Title: Saccharomyces cerevisiae OM45 – Mitochondrial outer membrane protein OM45

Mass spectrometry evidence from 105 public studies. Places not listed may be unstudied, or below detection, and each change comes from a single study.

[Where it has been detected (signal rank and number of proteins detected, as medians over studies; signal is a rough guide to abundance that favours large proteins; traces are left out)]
• colonies	rank 80 of 2500 (1 study)
• meiotic cells	rank 99 of 2600 (1 study)
• yeast bread (Triticum aestivum with Saccharomyces cerevisiae)	rank 220 of 1400 (1 study)
• cultured cells	rank 560 of 3000 (75 studies, middle half 260 to 960)

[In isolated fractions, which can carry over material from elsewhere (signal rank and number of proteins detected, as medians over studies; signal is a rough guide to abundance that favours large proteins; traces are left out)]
• cultured cells, mitochondria	rank 50 of 2600 (7 studies, 18 to 270)
• cultured cells, carbonate-washed membranes	rank 230 of 2900 (1 study)
• cultured cells, vacuoles	rank 240 of 1600 (4 studies, 170 to 560)
• cultured cells, insoluble fraction	rank 370 of 3200 (2 studies, 250 to 500)
• cultured cells, crude membranes	rank 450 of 3500 (1 study)
• cultured cells, ER membranes, Rtn1 immunoisolation	rank 380 of 1600 (1 study)
• cultured cells, ER membranes, Elo3 immunoisolation	rank 570 of 2100 (1 study)
• cultured cells, vacuolar membrane	rank 670 of 2600 (1 study)
• cultured cells, nucleus	rank 1000 of 3400 (1 study)

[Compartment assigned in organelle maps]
• mitochondrion	yeast cells

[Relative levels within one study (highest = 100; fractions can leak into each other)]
• fractions of cultured cells: ER membranes, Rtn1 immunoisolation 100, carbonate-washed membranes 97, crude membranes 59, whole 42

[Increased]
• stationary phase vs logarithmic phase, both in YPD medium, in Saccharomyces cerevisiae cells: 12× (n=2)
• tunicamycin (4 h) vs untreated, in wild-type Saccharomyces cerevisiae cells grown in SCD medium: 48× (n=4)
• rpn4 deletion vs wild type, both untreated, in wild-type Saccharomyces cerevisiae cells grown in SCD medium: 11× (n=4)
• tunicamycin (4 h) vs untreated, in rpn4 deletion cells, in wild-type Saccharomyces cerevisiae cells grown in SCD medium: 5.7× (n=4)
• 37 °C for 30 min vs 25 °C, in Saccharomyces cerevisiae cultures (total lysate): 2.4× (n=3)
• 42 °C for 30 min vs 25 °C, in Saccharomyces cerevisiae cultures (total lysate): 2.3× (n=3)
• 42 °C for 60 min vs 25 °C, wild type, in Saccharomyces cerevisiae cells: 10× (n=3)
• 37 °C for 60 min vs 25 °C, wild type, in Saccharomyces cerevisiae cells: 14× (n=3)
• 42 °C for 60 min vs 25 °C, Hsf1-depleted Msn2/4-deleted cells, in Saccharomyces cerevisiae cells: 4.8× (n=3)
• spe1 deletion vs wild type, both under 6 h nitrogen starvation, in Saccharomyces cerevisiae BY4741 yeast cells: 1.5× (n=4)
• 48 h vs 24 h of growth, wild type, in Saccharomyces cerevisiae whole-cell lysates from liquid culture: 2.1× (n=4)
• heat stress (39 C) vs unstressed, in formaldehyde cross-linked total lysate (low-speed clarified) of Saccharomyces cerevisiae cells expressing Myc-tagged Tpk3: 7.7× (n=3)
• 2 h glycerol at 37°C vs glucose, wild type, in Saccharomyces cerevisiae BY4741 cells: 2.8× (n=4)
• 2 ug/ml tunicamycin (3 h) vs untreated, in whole-cell homogenate of Saccharomyces cerevisiae (strain SSY122) cells grown in SCD medium: 4.8× (n=3)
• ethanol vs glucose as carbon source, wild type, in Saccharomyces cerevisiae cells: 140× (n=4)
• oleate vs glucose as carbon source, in whole cells of Saccharomyces cerevisiae strain BY4741: 2.5× (n=4)
• glucose starvation in SC medium for 20 h vs exponential growth in glucose medium, in haploid Saccharomyces cerevisiae cells grown in SCD medium: 2.6× (n=4)
• prior heat shock vs no heat shock, 1 h glucose starvation, in haploid Saccharomyces cerevisiae cells grown in SCD medium: 2.7× (n=4)
• prior heat shock vs no heat shock, 20 h glucose starvation, in haploid Saccharomyces cerevisiae cells grown in SCD medium: 2.6× (n=4)
• prior heat shock vs no heat shock, 1 h glucose starvation with antimycin A, in haploid Saccharomyces cerevisiae cells grown in SCD medium: 1.8× (n=4)
• prior heat shock vs no heat shock, 20 h glucose starvation with antimycin A, in haploid Saccharomyces cerevisiae cells grown in SCD medium: 1.8× (n=4)

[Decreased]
• nitrogen limitation (C/N 30) vs carbon limitation, in Saccharomyces cerevisiae chemostat cultures at dilution rate 0.2 per hour: 2.2× (n=2)
• nitrogen limitation (C/N 115) vs carbon limitation, in Saccharomyces cerevisiae chemostat cultures at dilution rate 0.2 per hour: 2.1× (n=2)
• Hsf1 depletion with Msn2/Msn4 deletion vs wild type, at 37 °C for 60 min, in Saccharomyces cerevisiae cells: 120× (n=3)
• Hsf1 depletion with Msn2/Msn4 deletion vs wild type, at 42 °C for 60 min, in Saccharomyces cerevisiae cells: 27× (n=3)
• Hsf1 depletion with Msn2/Msn4 deletion vs control strain, at 25 °C, in Saccharomyces cerevisiae anchor-away strain cells: 2.1× (n=3)
• Hsf1 depletion with Msn2/Msn4 deletion vs control strain, at 37 °C for 30 min, in Saccharomyces cerevisiae anchor-away strain cells: 3× (n=3)
• Hsf1 depletion with Msn2/Msn4 deletion vs control strain, at 42 °C for 30 min, in Saccharomyces cerevisiae anchor-away strain cells: 2.1× (n=3)
• 2 h recovery vs YPE growth, wild type, in Saccharomyces cerevisiae cells: 2.3× (n=3)
• PMR1 deletion vs wild type, in Saccharomyces cerevisiae cells grown on synthetic minimal glucose medium for 24 h: 1.9× (n=3)
• atg13 deletion vs wild type, both under nitrogen starvation, in Saccharomyces cerevisiae W303-derived yeast cells: 2.3× (n=3)
• atg13 pho81 double deletion vs wild type, both under nitrogen starvation, in Saccharomyces cerevisiae W303-derived yeast cells: 2.3× (n=3)
• desiccated and rehydrated soluble fraction vs total lysate, in clarified lysate of Saccharomyces cerevisiae BY4742 cells from log-phase culture: quantified only in total lysate (n=3)
• antimycin A vs no antimycin A, 20 h glucose starvation, in haploid Saccharomyces cerevisiae cells grown in SCD medium: 4× (n=4)

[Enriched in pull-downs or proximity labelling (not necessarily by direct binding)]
• DestniID-Odc1 proximity labeling vs empty-vector control, in streptavidin pull-downs of desthiobiotin-labeled proteins from Saccharomyces cerevisiae cells: 2.3× (n=3)
• Psd1-His vs untagged wild type, in Psd1-His containing complexes from mitochondria of Saccharomyces cerevisiae: 6.1× (n=4)
• intermembrane space APEX vs no APEX, wild type, in streptavidin pull-downs of biotinylated proteins from isolated mitochondria of Saccharomyces cerevisiae: 9.9× (n=4)

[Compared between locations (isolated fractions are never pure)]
• Elo3-isolated ER membranes vs whole cell lysate, in Saccharomyces cerevisiae cells expressing Elo3 bait grown in SCD complete medium: 2.1× higher (n=3)
• Rtn1-isolated ER membranes vs whole cell lysate, in Saccharomyces cerevisiae cells expressing Rtn1 bait grown in SCD complete medium: 1.8× higher (n=3)

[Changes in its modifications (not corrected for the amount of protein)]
• T207 phosphorylation (P16547): rapamycin for 1 h vs untreated, in npr1 deletion cells, in Saccharomyces cerevisiae cells grown in synthetic dextrose complete medium: 3.8× higher (n=3)
• T207 phosphorylation (P16547): 8 days of starvation vs exponential growth, both untreated, in Saccharomyces cerevisiae cells grown in SD medium: quantified only in day 8 untreated (n=3)
• T207 phosphorylation (P16547): nitrogen starvation vs exponential growth, wild type, in Saccharomyces cerevisiae wild-type cells grown in synthetic dextrose complete medium: 2.4× lower (n=6)